## PE P-18:2_20:4

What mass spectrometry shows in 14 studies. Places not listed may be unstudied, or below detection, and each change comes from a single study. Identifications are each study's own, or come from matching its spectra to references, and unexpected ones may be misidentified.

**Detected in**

* liver (Mus musculus)	3 studies
* blood plasma (Homo sapiens)	2 studies
* bone marrow-derived macrophages (Mus musculus)	2 studies
* subcutaneous adipose tissue (Homo sapiens)	1 study
* visceral adipose tissue (Homo sapiens)	1 study
* MCF-7 cells (Homo sapiens)	1 study
* A549 cells (Homo sapiens)	1 study
* lung (Mus musculus)	1 study
* mPDAC1 cells (Mus musculus)	1 study
* pancreatic cancer cells (Mus musculus)	1 study
* brain (Mus musculus)	1 study
* spleen (Myotis lucifugus)	1 study
* spleen (Myotis lucifugus with Pseudogymnoascus destructans)	1 study
* white adipose tissue (Myotis lucifugus)	1 study

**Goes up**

* acetylated LDL preload vs untreated — bone marrow-derived macrophages from male C57BL/6J mice — 13-fold (n=4)
* TLR7 ligand (48 h) vs no ligand, both preloaded with acetylated LDL — bone marrow-derived macrophages from male C57BL/6J mice — 1.6-fold (n=4)
* TLR3 ligand (24 h) vs untreated — bone marrow-derived macrophages differentiated in culture from C57BL/6J mice — 1.8-fold (n=4)
* TLR4 ligand (24 h) vs untreated — bone marrow-derived macrophages differentiated in culture from C57BL/6J mice — 1.6-fold (n=4)
* TLR7 ligand (24 h) vs untreated — bone marrow-derived macrophages differentiated in culture from C57BL/6J mice — 1.7-fold (n=4)
* TLR9 ligand (24 h) vs untreated — bone marrow-derived macrophages differentiated in culture from C57BL/6J mice — 1.6-fold (n=4)
* TLR3 ligand vs untreated — bone marrow-derived macrophages from C57BL/6J mice, wild-type — 1.6-fold (n=4)
* TLR4 ligand vs untreated — bone marrow-derived macrophages from C57BL/6J mice, wild-type — 1.5-fold (n=4)
* acute 1% CCl4 vs olive oil control — liver of adult male mice — 1.7-fold (n=6)
* acute 5% CCl4 vs olive oil control — liver of adult male mice — 1.6-fold (n=6)
* giredestrant (7 days) vs DMSO — human MCF-7 breast cancer cells — 1.9-fold (n=4)
* giredestrant (14 days) vs DMSO — human MCF-7 breast cancer cells — 1.8-fold (n=4)
* giredestrant (1 nM, 7 days) vs DMSO — human MCF-7 breast cancer cells — 4.1-fold (n=4)
* palbociclib (200 nM, 7 days) vs DMSO — human MCF-7 breast cancer cells — 2.1-fold (n=4)
* giredestrant plus palbociclib (7 days) vs DMSO — human MCF-7 breast cancer cells — 6.4-fold (n=4)

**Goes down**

* TLR3 ligand (48 h) vs no ligand, both preloaded with acetylated LDL — bone marrow-derived macrophages from male C57BL/6J mice — 2.1-fold (n=4)
* TLR4 ligand (48 h) vs no ligand, both preloaded with acetylated LDL — bone marrow-derived macrophages from male C57BL/6J mice — 3.3-fold (n=4)
* TLR4 ligand plus interferon-gamma vs untreated, in IFNAR knockout cells — bone marrow-derived macrophages from C57BL/6J mice, IFNAR knockout — 1.9-fold (n=4)
* alpha-eleostearic acid (50 uM, 24 h) vs vehicle, in TIFM — mouse pancreatic ductal adenocarcinoma mPDAC1 cells cultured in tumor interstitial fluid medium (TIFM) — 1.6-fold (n=3)